Gallus gallus Uncharacterized protein (RAB2B)

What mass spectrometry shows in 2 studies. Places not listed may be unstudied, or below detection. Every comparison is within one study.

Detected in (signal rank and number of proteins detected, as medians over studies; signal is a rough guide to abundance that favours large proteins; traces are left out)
midbrain — rank 2700 of 5800 (1 study)

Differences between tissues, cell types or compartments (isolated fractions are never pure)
Gallus gallus embryo cells | migrasomes (collagen) vs cell body | 1.9× lower (n=3)
Gallus gallus embryo cells | migrasomes (trypsin) vs cell body | 1.8× lower (n=2)